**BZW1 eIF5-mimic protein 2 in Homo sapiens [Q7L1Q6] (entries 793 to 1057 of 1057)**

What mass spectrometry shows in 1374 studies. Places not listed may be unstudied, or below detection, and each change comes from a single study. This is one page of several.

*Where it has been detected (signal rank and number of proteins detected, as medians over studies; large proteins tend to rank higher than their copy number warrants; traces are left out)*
interventricular septum	rank 3400 of 5400 (1 study)
left ventricle	rank 3700 of 6200 (3 studies, 2400 to 4000)
germinal vesicle oocytes	rank 4100 of 6000 (1 study)

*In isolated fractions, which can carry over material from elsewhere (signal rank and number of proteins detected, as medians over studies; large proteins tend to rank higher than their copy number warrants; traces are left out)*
IMR-90 cells, insoluble fraction	rank 280 of 7300 (1 study)
Huh7 cells, cytoplasm	rank 250 of 5700 (1 study)
IMR-90 cells, soluble fraction	rank 310 of 7100 (1 study)
THP-1 macrophages, culture medium	rank 140 of 1200 (1 study)
fibroblasts, organelles (Homo sapiens with Murine respirovirus)	rank 360 of 6700 (1 study)
K562 cells, NP-40-soluble fraction	rank 330 of 5400 (1 study)
fibroblasts, organelles	rank 370 of 6700 (1 study)
KE-37 cells, centrosomes	rank 290 of 3000 (1 study)
PANC-1 cells, cell surface	rank 220 of 1400 (1 study)
MCF7 cells, cytosol	rank 170 of 810 (1 study)
foreskin fibroblasts, cytoplasm	rank 510 of 5900 (1 study)
LNCaP cells, extracellular vesicles	rank 420 of 3800 (1 study)
pancreatic cancer cell lines, culture medium	rank 440 of 4100 (1 study)
fibroblasts, cytosol	rank 540 of 6100 (1 study)
fibroblasts, cytosol (Homo sapiens with Murine respirovirus)	rank 540 of 5900 (1 study)
HBEC34-KT cells, culture medium	rank 500 of 5000 (1 study)
umbilical vein endothelial cells, mitochondria (Homo sapiens with Acinetobacter baumannii)	rank 370 of 2600 (1 study)
SHEP21N cells, membranes	rank 410 of 3200 (1 study)
engineered vascular tissue, soluble extract	rank 680 of 8100 (1 study)
naive pluripotent stem cells, chromatin	rank 580 of 5600 (1 study)
HT-1197 cells, amyloid fraction	rank 320 of 1500 (1 study)
Jurkat cells, extracellular vesicles	rank 540 of 4100 (2 studies, 410 to 660)
HEK293T cells, culture medium	rank 330 of 1600 (1 study)
PC-3 cells, membranes	rank 570 of 4600 (1 study)
BEAS-2B cells, cytoplasm	rank 530 of 3800 (1 study)
Expi293F cells, extracellular vesicles	rank 460 of 2900 (1 study)
plasma cells, cell surface	rank 540 of 3500 (1 study)
brain microvascular endothelial cells, extracellular vesicles	rank 490 of 2900 (1 study)
BLaER1 cells, chromatin	rank 650 of 4800 (1 study)
PC-3 cells, extracellular vesicles	rank 580 of 3600 (1 study)
HEK293 cells, soluble fraction	rank 640 of 4300 (1 study)
lung cancer cell lines, culture medium	rank 650 of 4100 (1 study)
metastatic melanoma tissue, extracellular vesicles	rank 800 of 6000 (1 study)
PANC-1 cells, extracellular vesicles	rank 520 of 2500 (1 study)
HEK293 cells, nucleoplasm	rank 660 of 4000 (1 study)
kidney organoids, cellular fraction	rank 670 of 4100 (1 study)
bronchial epithelial cells, mucus	rank 660 of 4000 (1 study)
MIA PaCa-2 cells, membranes	rank 510 of 2300 (1 study)
HCT116 cells, cytoplasm	rank 590 of 3000 (2 studies, 500 to 680)
engineered vascular tissue, ECM-enriched extract (guanidine)	rank 960 of 7800 (1 study)
HUVEC, culture medium	rank 620 of 3100 (1 study)
SU-DHL-5 cells, chromatin	rank 650 of 3400 (1 study)
HEK293T cells, FUS droplets	rank 550 of 2400 (1 study)
K562 cells, lysosomal insoluble fraction	rank 680 of 3600 (1 study)
16HBE14o- cells, microvesicles	rank 710 of 3800 (1 study)
fibroblasts, nucleus	rank 960 of 6600 (1 study)
cancer-associated fibroblasts, culture medium	rank 770 of 4100 (1 study)
fibroblasts, nucleus (Homo sapiens with Murine respirovirus)	rank 980 of 6600 (1 study)
induced pluripotent stem cells, mitochondria-enriched membranes	rank 700 of 3300 (1 study)
brain microvascular endothelial cells, culture medium	rank 500 of 1700 (1 study)
HEK293F cells, cytoplasm	rank 930 of 5700 (1 study)
BEAS-2B cells, nucleus	rank 740 of 3600 (1 study)
myoblasts, membranes	rank 680 of 3000 (1 study)
blood plasma, depleted of abundant proteins	rank 580 of 2200 (1 study)
nasal epithelial cells, mucus	rank 790 of 4000 (1 study)
MDA-MB-231 cells, cytosol	rank 820 of 4200 (1 study)
iPSC-derived astrocytes, culture medium	rank 710 of 3100 (1 study)
MDA-MB-231 cells, culture medium	rank 660 of 2700 (1 study)
colorectal cancer cell lines, culture medium	rank 840 of 4100 (1 study)
rhabdomyosarcoma cells, membranes	rank 870 of 4500 (1 study)
P493-6 cells, membranes	rank 690 of 2700 (1 study)
U2OS cells, mitochondrial membranes	rank 800 of 3600 (1 study)
appendix, lysosome-enriched fraction	rank 610 of 2100 (1 study)
umbilical vein endothelial cells, mitochondria	rank 720 of 2900 (1 study)
MOLM-14 cells, extracellular vesicles	rank 710 of 2800 (1 study)
HEK293 cells, culture medium	rank 670 of 2500 (1 study)
AMO-1 cells, cell surface	rank 770 of 3300 (1 study)
HEK293 cells, cytosol	rank 800 of 3500 (1 study)
vascular smooth muscle cells, extracellular vesicles	rank 840 of 3900 (1 study)
HEK293T cells, microsomes	rank 1100 of 6400 (1 study)
apoptotic bodies, extracellular vesicles	rank 660 of 2200 (1 study)
HCT116 cells, nucleus	rank 840 of 3500 (1 study)
U2OS cells, nucleus	rank 800 of 3100 (1 study)
MEG-01 cells, secretome	rank 700 of 2300 (1 study)
MDA-MB-468 cells, culture medium	rank 710 of 2400 (1 study)
pancreatic cancer cell lines, nucleus	rank 770 of 2800 (1 study)
U2OS cells, mitochondria-enriched membranes	rank 900 of 3900 (1 study)
KM12L4a cells, culture medium	rank 760 of 2700 (1 study)
kidney organoids, extracellular matrix	rank 880 of 3500 (1 study)
MIA PaCa-2 cells, culture medium	rank 760 of 2500 (1 study)
PANC-1 cells, culture medium	rank 800 of 2800 (1 study)
HCT116 cells, membranes	rank 930 of 3800 (1 study)
prostate cancer cells, culture medium	rank 910 of 3600 (2 studies, 240 to 1600)
pancreatic cancer cell lines, cell surface	rank 930 of 3600 (1 study)
cerebral cortex, synaptoneurosomes	rank 1200 of 5400 (1 study)
virions (Zaire ebolavirus with Homo sapiens)	rank 920 of 3300 (1 study)
SH-SY5Y cells, mitochondria	rank 870 of 3000 (1 study)
16HBE14o- cells, microvesicles (Homo sapiens with Mycobacteroides abscessus)	rank 1100 of 4500 (1 study)
iPSC-derived cortical neurons, insoluble fraction	rank 930 of 3200 (1 study)
A549 cells, late endosomes (Homo sapiens with Influenza A virus)	rank 1400 of 7200 (1 study)
liver, microsomes	rank 1000 of 3800 (1 study)
liver, low-speed pellet	rank 1000 of 3600 (1 study)
ASC52telo cells, extracellular vesicles	rank 1000 of 3700 (1 study)
A549 cells, early endosomes (Homo sapiens with Influenza A virus)	rank 1500 of 7400 (1 study)
LAPC-4 cells, extracellular vesicles	rank 1400 of 5600 (1 study)
NB-EBC1 cells, plasma membrane	rank 1400 of 5000 (1 study)
spinal cord, synaptoneurosomes	rank 1600 of 5500 (1 study)

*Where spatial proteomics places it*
cytoplasm	MRC-5 cells, fibroblasts, HCT116 cells

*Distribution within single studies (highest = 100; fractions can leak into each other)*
thyroid cancer cells 100, soft tissue cancer cell lines 80, pleura cancer cell lines 78, kidney cancer cell lines 66, down to bone cancer cell lines 31
LCC2 cells 100, MCF7 cells 78, HCC1954 cells 75, HCC1937 cells 73, down to SK-BR-3 cells 45
HCC38 cells 100, BT-20 cells 97, CAL-51 cells 86, MCF7 cells 86, down to T47D cells 49
Mono-Mac-6 cells 100, THP-1 cells 96, MM6 cells 95, HEL92.1.7 cells 83, down to ME-1 cells 24
RPMI-7951 cells 100, G-361 cells 88, SH-4 cells 85, SK-MEL-1 cells 71, down to A375 cells 47
PNT2 cells membranes 100, Caco-2 cells membranes 94, SK-BR-3 cells membranes 11
BLM cells 100, SK-MEL-147 cells 93, NCI-H2030 cells 80, MCF7 cells 77, down to K562 cells 31
pancreatic cancer cell lines culture medium 100, lung cancer cell lines culture medium 69, cancer-associated fibroblasts culture medium 57, colorectal cancer cell lines culture medium 50
SW1990 cells 100, MIA PaCa-2 cells 52, Panc 10.05 cells 49, HPAC cells 42, down to AsPC-1 cells 24
GIN28 cells 100, GIN8 cells 63, GIN31 cells 47, astrocytes 39
PANC-1 and stellate cell co-culture 100, PANC-1 cells 90
ES-2 cells 100, SK-OV-3 cells 89, NIH:OVCAR-3 cells 86, JHOC-5 cells 76, down to KURAMOCHI cells 33
fractions of neural stem cells: cytosol 100, whole 86, nucleus 26
MDA-MB-231 cells 100, MCF10A cells 84, BT-549 cells 40
fractions of HEK293T cells: whole 100, microsomes 82, REEP5-positive ER membrane vesicles 36
fractions of MDA-MB-231 cells: large extracellular vesicles 100, small extracellular vesicles 42, blebbisomes 40, motile vesicles 32

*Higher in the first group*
CR-1-31-B (10 nM, 36 h) vs DMSO — human A375 melanoma cells — 1.6× (n=4)
EBV infection (2 days) vs uninfected — primary B cells isolated from human peripheral blood and cultured — 1.6× (n=3)
EBV infection (4 days) vs uninfected — primary B cells isolated from human peripheral blood and cultured — 1.7× (n=3)
EBV infection (7 days) vs uninfected — primary B cells isolated from human peripheral blood and cultured — 1.6× (n=3)
EBV infection (14 days) vs uninfected — primary B cells isolated from human peripheral blood and cultured — 1.6× (n=3)
EBV infection (28 days) vs uninfected — primary B cells isolated from human peripheral blood and cultured — 1.3× (n=3)
triple-negative breast tumor vs matched adjacent non-tumor tissue — surgically resected breast tissue from patients with triple-negative breast cancer — 2.5× (n=9)
SARS-CoV-2 infection (24 h) vs mock — human Calu-3 cells — 1.9× (n=3)
96 h after BCR stimulation vs before stimulation — primary chronic lymphocytic leukemia B cells from peripheral blood of patients, cultured ex vivo — 1.6× (n=6)
toxic epidermal necrolysis vs healthy skin — pan-cytokeratin-positive keratinocytes laser-microdissected from FFPE skin biopsies of people — 2.5× (n=5)
CSC-enriched spheroids in serum-free 3D culture vs adherent parental cells in serum-containing medium — human HCT116 colorectal cancer cells — 1.7× (n=3)
MG132 vs DMSO in cysteine-free medium — human HEK293T cells — 2.7× (n=4)
serum-free substitute vs fetal bovine serum at seeding, 1 week culture — 3D spheroids of primary human hepatocytes — 1.7× (n=4)
ATRA (10 µM, 72 h) vs no ATRA, wild type — human HL-60 cells — quantified only in WT 72 h ATRA (n=2)
5 uM alpha-amanitin (24 h) vs DMSO control — secretome (conditioned medium) of human Huh-7 cells — 1.3× (n=2)
lesional vs non-lesional skin of psoriasis patients — laser-microdissected inner epidermis (excluding stratum corneum) of human skin biopsies — 1.6× (n=8)
lesional psoriasis skin vs healthy control skin — laser-microdissected inner epidermis (excluding stratum corneum) of human skin biopsies — 1.5× (n=8)
imatinib-resistant ImR vs parental K562, both drug-free — human K562 chronic myeloid leukemia cells and their imatinib-resistant derivative ImR — 4× (n=4)
RUNX1 depletion vs control — RNA-crosslinked protein interphase (OOPS) from human KU812 cells — 1.5× (n=3)
hepatocellular carcinoma tumor vs adjacent non-tumor tissue — liver tissue from patients with hepatocellular carcinoma — 1.6× (n=124)
10 nM R1881 vs ethanol vehicle — human LNCaP cells grown in charcoal-stripped serum medium — 1.8× (n=3)
classical Hodgkin lymphoma cells vs small lymphocytic lymphoma cells — laser-microdissected cells from FFPE lymph node tissue of a patient with composite lymphoma — 3.3× (n=4, technical repeats)
FGF2 (24 h) vs control — human MCF-7 breast cancer cells — 1.6× (n=3)
FGF4 (24 h) vs control — human MCF-7 breast cancer cells — 1.8× (n=3)
co-culture with neural progenitor cells vs spheroids alone — human MCF-7 breast cancer cells FACS-sorted from 3D spheroids — 1.6× (n=4)
Melbourne Medium vs conventional DMEM, both in 2D culture — human MDA-MB-231 breast cancer cells — 1.7× (n=4)
TGF-beta (24 h) vs unstimulated — human NCI-H1975 lung carcinoma cells — 1.6× (n=3)
PC3 prostate cancer cells vs benign RWPE-1 cells, both in MEM — human PC3 prostate cancer cells vs human RWPE-1 benign prostate epithelial cells — 2.4× (n=3)
12 h after enzymatic dissociation vs undissociated monolayer — human induced pluripotent stem cell-derived retinal pigment epithelium monolayers — 1.8× (n=3)
48 h after enzymatic dissociation vs undissociated monolayer — human induced pluripotent stem cell-derived retinal pigment epithelium monolayers — 2.1× (n=3)
2 days after wounding vs 1 day after wounding — full-thickness skin biopsies from leg wounds of healthy older adults — 1.5× (n=14)
7 days after wounding vs 1 day after wounding — full-thickness skin biopsies from leg wounds of healthy older adults — 2× (n=14)
TNF plus cycloheximide (4 h) vs before treatment — culture supernatant of human THP-1 cells — 4.1× (n=4)
32 °C vs 37 °C in CPSF6 knockdown cells — human U-2 OS osteosarcoma cells — 1.7× (n=4)
H2O2 (60 min) vs untreated — chromatin fraction of human U2OS cells — 2.4× (n=4)

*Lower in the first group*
6 Gy irradiation (48 h) vs untreated, in PBRM1 knockout cells — human 1BR3-hTERT immortalized fibroblasts — 1.4× (n=2)
adipogenic differentiation (14 days) vs undifferentiated — human bone marrow-derived mesenchymal stromal cells expanded in culture — 1.8× (n=5)
BT-549 triple-negative breast cancer cells vs non-tumorigenic MCF-10A cells — human BT-549 breast cancer cells vs human MCF-10A breast epithelial cells — 2× (n=9)
1% O2 vs 20% O2 for 7 days — primary human coronary artery endothelial cells cultured for 7 days — 1.6× (n=5)
STM METTL3 inhibitor vs DMSO — cultured human cells — 1.5× (n=4)
30 days of differentiation vs undifferentiated stem cells — human neocortex-derived neuroepithelial stem cell cultures — 1.9× (n=3)
60 days of differentiation vs undifferentiated stem cells — human neocortex-derived neuroepithelial stem cell cultures — 1.8× (n=3)
90 days of differentiation vs undifferentiated stem cells — human neocortex-derived neuroepithelial stem cell cultures — 1.9× (n=3)
120 days of differentiation vs undifferentiated stem cells — human neocortex-derived neuroepithelial stem cell cultures — 1.6× (n=2)
embryoid body differentiation vs undifferentiated stem cells — embryoid bodies differentiated from human HS980 embryonic stem cells vs human HS980 embryonic stem cells — 1.6× (n=3)
chronic heat stress 39 °C for 4 days vs 37 °C, Hsp90β knockout — human HEK293T cells — 1.5× (n=3)
15 µM BI8626 (24 h) vs DMSO vehicle — human HEK293T cells — 5.2× (n=4)
day 12 of HC3X differentiation vs day 0 undifferentiated — human induced pluripotent stem cells undergoing hepatogenic differentiation — 1.7× (n=4)
day 20 of HC3X differentiation vs day 0 undifferentiated — human induced pluripotent stem cells undergoing hepatogenic differentiation — 2.8× (n=4)
ionizing radiation-induced senescence vs proliferating cells — human hTERT RPE-1 retinal pigment epithelial cells — 1.8× (n=4)
day 7 vs day 0 of differentiation — human imBMEP-A immortalized bone marrow erythroid progenitor cells — 1.6× (n=8)
day 4 vs day 0 of neuronal differentiation — H9 human embryonic stem cells differentiating into induced neurons by NGN2 induction — 1.4× (n=2)
day 6 vs day 0 of neuronal differentiation — H9 human embryonic stem cells differentiating into induced neurons by NGN2 induction — 1.4× (n=2)
day 8 vs day 0 of neuronal differentiation — H9 human embryonic stem cells differentiating into induced neurons by NGN2 induction — 1.5× (n=2)
day 10 vs day 0 of neuronal differentiation — H9 human embryonic stem cells differentiating into induced neurons by NGN2 induction — 1.4× (n=2)
day 12 vs day 0 of neuronal differentiation — H9 human embryonic stem cells differentiating into induced neurons by NGN2 induction — 1.6× (n=2)
9 days of differentiation vs undifferentiated iPSCs — human iPSC-derived NGN2-induced glial-free excitatory neurons (igNeurons) differentiated from iPSCs — 3× (n=3)
day 40 neurons vs undifferentiated iPSCs — human iPSC-derived NGN2-induced glial-free excitatory neurons (igNeurons) differentiated from iPSCs — 2.8× (n=3)
day 7 of neuronal induction vs undifferentiated iPSCs — human iPSC-derived cells carrying doxycycline-inducible NGN2, cultured feeder-free — 2× (n=3)
day 14 of neuronal induction vs undifferentiated iPSCs — human iPSC-derived cells carrying doxycycline-inducible NGN2, cultured feeder-free — 2× (n=3)
aneurysm tissue without thrombus vs control aorta — infrarenal abdominal aorta tissue from human adults — 1.6× (n=5)
day 60 vs day 5 of maturation, wild type — human iPSC-derived cardiomyocytes — 11× (n=3)
day 60 vs day 5 of maturation, cTnC D65A mutant — human iPSC-derived cardiomyocytes — 3.2× (n=3)
day 7 of neuronal differentiation vs undifferentiated iPSCs — human KOLF2.1J iPSCs differentiated into neurons in culture — 1.9× (n=5)
day 10 of neuronal differentiation vs undifferentiated iPSCs — human KOLF2.1J iPSCs differentiated into neurons in culture — 1.6× (n=5)
day 14 of neuronal differentiation vs undifferentiated iPSCs — human KOLF2.1J iPSCs differentiated into neurons in culture — 1.7× (n=5)
day 21 of neuronal differentiation vs undifferentiated iPSCs — human KOLF2.1J iPSCs differentiated into neurons in culture — 1.6× (n=5)
day 28 of neuronal differentiation vs undifferentiated iPSCs — human KOLF2.1J iPSCs differentiated into neurons in culture — 2.3× (n=5)
day 5 vs day 0 of doxycycline-induced NGN3 differentiation — human NGN3-inducible iPSC-derived neurons (NGN3m line) differentiated in culture — 2× (n=3)
day 5 vs day 3 of doxycycline-induced NGN3 differentiation — human NGN3-inducible iPSC-derived neurons (NGN3m line) differentiated in culture — 2.7× (n=3)
day 7 of differentiation vs day 0 iPSCs — human Ff-I01 iPSCs differentiated into hepatocyte-like cells in 2D culture — 2.2× (n=3)
day 9 of differentiation vs day 0 iPSCs — human Ff-I01 iPSCs differentiated into hepatocyte-like cells in 2D culture — 1.7× (n=3)
day 11 of differentiation vs day 0 iPSCs — human Ff-I01 iPSCs differentiated into hepatocyte-like cells in 2D culture — 1.9× (n=3)
day 13 of differentiation vs day 0 iPSCs — human Ff-I01 iPSCs differentiated into hepatocyte-like cells in 2D culture — 2.2× (n=3)
day 17 of differentiation vs day 0 iPSCs — human Ff-I01 iPSCs differentiated into hepatocyte-like cells in 2D culture — 2.9× (n=2)
differentiation day 2 (48 h) vs proliferating myoblasts (day -1) — immortalized human KM155C25 skeletal muscle satellite cells — 1.3× (n=3)
differentiation day 3 (72 h) vs proliferating myoblasts (day -1) — immortalized human KM155C25 skeletal muscle satellite cells — 1.6× (n=3)
differentiation day 4 (96 h) vs proliferating myoblasts (day -1) — immortalized human KM155C25 skeletal muscle satellite cells — 1.7× (n=3)
lung adenocarcinoma vs matched adjacent normal lung — surgically resected lung tissue from lung adenocarcinoma patients — 3.8× (n=22)
palbociclib (7 days) vs DMSO, in serum-containing medium — human MDA-MB-231 breast cancer cells — 1.5× (n=2)
palbociclib (7 days) vs DMSO, serum-free medium for the last 24 h — human MDA-MB-231 breast cancer cells — 1.3× (n=3)
formalin-fixed paraffin-embedded vs fresh frozen preservation — WHO grade I meningioma tumour tissue from patients — 1.7× (n=8)
ALKAL2 with lorlatinib vs ALKAL2 alone, 24 h — human NB1 neuroblastoma cells — 1.4× (n=2)
RMC-7977 (168 h) vs DMSO — human PANC-1 pancreatic cancer cells — 1.6× (n=3)
day 59 duct-like organoids vs day 13 pancreatic progenitors — pancreatic cells differentiated in vitro from human embryonic stem cell line HUES8 — 1.3× (n=3)
500 nM brequinar (7 days) vs DMSO — human PaTu-8902 pancreatic cancer cells — 1.5× (n=3)
5 uM brequinar (7 days) vs DMSO — human PaTu-8902 pancreatic cancer cells — 1.8× (n=3)
day 3 vs day 0 of neuronal induction, 2D culture — human ReNcell neural stem cells differentiated into neurons — 1.3× (n=2)
day 8 vs day 0 of neuronal induction, 2D culture — human ReNcell neural stem cells differentiated into neurons — 1.5× (n=2)
day 18 vs day 0 of neuronal induction, 2D culture — human ReNcell neural stem cells differentiated into neurons — 1.6× (n=2)
FLCN knockout vs FLCN wild-type — human RPTEC/TERT1 renal proximal tubular epithelial cells — 1.6× (n=3)
retinoic acid in 10% FBS for 6 days vs undifferentiated — human SH-SY5Y neuroblastoma cells — 1.6× (n=3)
differentiation for 10 days vs undifferentiated, wild type — human SH-SY5Y neuroblastoma cells — 1.5× (n=3)
oxaliplatin vs untreated, both with scramble siRNA — human SW620 colorectal cancer cells — 10× (n=3)
SW620 vs SW480 cells — human SW620 colorectal adenocarcinoma cells vs human SW480 colorectal adenocarcinoma cells — 1.5× (n=3)

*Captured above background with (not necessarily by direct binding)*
GFP-RPB1 pull-down vs blocked beads, UV-irradiated wild-type cells — GFP-Trap pull-downs from human cells expressing GFP-RPB1 — 3.4× (n=4)
V5-MOSPD2 pull-down vs untagged control pull-down — anti-V5 nanobody pull-downs from Toxoplasma gondii ME49-infected human foreskin fibroblasts — quantified only in V5-MOSPD2 bait (n=2)
HUWE1 pull-down vs IgG control, parental cells — immunoprecipitates from parental human HCT116 cells — quantified only in Parental HUWE1 IP (n=3)
wild-type Sec61b pull-down vs control pull-down — Sec61b pull-downs from human HEK293 cells — 4.7× (n=2)
wild-type Sec61b pull-down with ER stress-inducing drug vs control pull-down — Sec61b pull-downs from human HEK293 cells — 4.7× (n=2)
10 µM P4:30 probe vs DMSO without probe — streptavidin pull-downs of probe-labeled proteins from HEK293 cell lysate — 2× (n=4, technical repeats)
hydroxylamine-treated (S-palmitoylated protein enrichment) vs no hydroxylamine control — acyl-biotin exchange streptavidin pull-downs from human HEK293 cells — quantified only in hydroxylamine (n=4)
FLAG-USP19 pull-down vs FLAG-MXRA8 pull-down — anti-FLAG pull-downs from human HEK293T cells — 2.4× (n=4)
E6AP-Ub conjugate pull-down vs ubiquitin bait pull-down — Strep-Tactin XT pull-downs from human HEK293T cell lysate — 3.1× (n=3)
RPL28-9xFLAG pull-down vs parental HEK293T pull-down — anti-FLAG pull-downs from human HEK293T cells — 3.2× (n=4)
ATG7(2) pull-down vs uninduced control pull-down — anti-FLAG pull-downs from human Huh7 cells — 2.2× (n=3)
His-VHHp62 pull-down vs beads without VHHp62 — anti-His magnetic bead pull-downs from lysates of human Huh7 cells — 5.7× (n=3)
GFP-TSPN6 pull-down vs GFP alone — anti-GFP pull-downs from human MCF-7 cells overexpressing GFP-tagged proteins vs anti-GFP pull-downs from human MCF-7 cells overexpressing GFP — 16× (n=4)
Flag-UBL3 pull-down vs Flag empty vector — anti-FLAG pull-downs from human MDA-MB-231 cells — 10× (n=3)
Flag-UBL3 pull-down vs Flag-UBL3 C113/114A mutant pull-down — anti-FLAG pull-downs from human MDA-MB-231 cells — 8.7× (n=3)
Ac4GalNAz-labelled pull-down vs vehicle (DMSO) pull-down — streptavidin pull-downs of newly synthesized extracellular matrix proteins from human NCI-H358 lung carcinoma cell tumoroids — quantified only in tumoroid Ac4GalNAz (n=4)
surface-biotinylated capture vs control capture, hypoxia — streptavidin pull-downs from patient-derived glioblastoma culture U3017MG — quantified only in Surface hypoxia (n=3)
endocytosed biotinylated capture vs control capture, hypoxia — streptavidin pull-downs from patient-derived glioblastoma culture U3017MG — quantified only in Endocytosed hypoxia (n=3)
endocytosed biotinylated capture vs control capture, normoxia — streptavidin pull-downs from human U87MG glioma cells — 2.9× (n=3)
endocytosed biotinylated capture vs control capture, hypoxia — streptavidin pull-downs from human U87MG glioma cells — 3× (n=3)

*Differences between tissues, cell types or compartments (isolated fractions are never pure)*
anion exchange late peak vs protein extract — guanidine-HCl extracts of thoracic aortic aneurysm tissue from patients — 3.5× higher (n=4)
nucleus vs cytosol, resting cells — Homo sapiens CD4+ T cells — 3.7× lower (n=3)
membrane/organelle fraction vs cytosol, resting cells — Homo sapiens CD4+ T cells — 2.6× lower (n=3)
nucleus vs cytoplasm in mock-infected cells — Homo sapiens cultured cells — 5.8× lower (n=4)
fibroblastic focus vs adjacent alveoli — Homo sapiens — 1.6× higher (n=6)
fibroblastic foci vs IPF alveoli — laser-capture microdissected formalin-fixed lung tissue from humans — 3.2× higher (n=12)
nuclear vs cytoplasmic fraction, mock-infected — Homo sapiens foreskin fibroblasts — 4.6× lower (n=3)
nuclear fraction vs cytoplasmic fraction — Homo sapiens HEK293F cells — 3.6× lower (n=4)
HUVECs vs iPSCs — Homo sapiens — 1.7× higher (n=3)
100,000 g pellet vs 10,000 g pellet — extracellular vesicles from conditioned medium of human Jurkat cells — 1.6× lower (n=3)
KURAMOCHI vs NIHOVCAR3 cells — Homo sapiens — 2.5× lower (n=6)
MCF-7 vs HEK293 cells — Homo sapiens — 1.7× higher (n=3)
nucleus vs whole cell input — human neural stem cells — 3.4× lower (n=4)
nucleus vs cytosol — human neural stem cells — 4× lower (n=4)
PC3 vs 22RV1 cells, both vehicle controls in full medium — Homo sapiens — 3.8× higher (n=2)
extruded nanovesicles vs whole cell lysate — Homo sapiens trophectoderm stem cells — 2.4× lower (n=5)
extracellular vesicles vs whole cell lysate — Homo sapiens trophectoderm stem cells — 1.6× lower (n=6)
whole adipose tissue vs stromal vascular fraction — Homo sapiens — 1.6× lower (n=7)

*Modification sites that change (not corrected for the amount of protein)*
S12 phosphorylation (Q7L1Q6): 10% serum (10 min) vs untreated — human ML-1 cells — 9.7× higher (n=4)
S12 phosphorylation (Q7L1Q6): vvDD-IL2 vaccinia virus infection vs mock — human PANC-1 pancreatic carcinoma cells — 2.9× higher (n=4)
S205 phosphorylation (Q7L1Q6): 30 min anti-IgM stimulation vs unstimulated, both with DMSO solvent — human BL-2 Burkitt lymphoma cells — 2.8× higher (n=2)
S210 phosphorylation (Q7L1Q6): USP7 inhibitor (2 h) vs untreated — human retinal pigment epithelial cells — 4.1× higher (n=3)
S210 phosphorylation (Q7L1Q6): USP7 inhibitor (4 h) vs untreated — human retinal pigment epithelial cells — 6.1× higher (n=2)
S391 phosphorylation (Q7L1Q6): 30 min anti-IgM stimulation vs unstimulated, both with DMSO solvent — human BL-2 Burkitt lymphoma cells — 2.2× higher (n=2)
S391 phosphorylation (Q7L1Q6): long-term estrogen-deprived (LTED) vs parental, both serum-starved and unstimulated — human MCF7 breast cancer cells — 6.8× higher (n=3)
S391 phosphorylation (Q7L1Q6): tamoxifen-resistant (TAMR) vs parental, both serum-starved and unstimulated — human MCF7 breast cancer cells — 4.7× higher (n=3)
S391 phosphorylation (Q7L1Q6): brigatinib (2.5 µM, 1 h) vs untreated — human OVCAR-8 ovarian cancer cells — 2.1× lower (n=3)
S391 phosphorylation (Q7L1Q6): brigatinib (2.5 µM, 24 h) vs untreated — human OVCAR-8 ovarian cancer cells — 2.3× lower (n=3)
S411 phosphorylation (Q7L1Q6): USP7 inhibitor (2 h) vs untreated — human retinal pigment epithelial cells — 1.5× lower (n=3)
S411 phosphorylation (Q7L1Q6): USP7 inhibitor (4 h) vs untreated — human retinal pigment epithelial cells — 1.9× lower (n=2)
S411 phosphorylation (Q7L1Q6): okadaic acid vs untreated — human retinal pigment epithelial cells — 2.3× lower (n=3)
S411 and/or S413 phosphorylation (Q7L1Q6): ionizing irradiation vs untreated, RNA-Bee lysis — human U2OS osteosarcoma cells — 1.6× higher (n=3)
S413 phosphorylation (Q7L1Q6): vvDD-IL2 vaccinia virus infection vs mock — human PANC-1 pancreatic carcinoma cells — 1.4× lower (n=4)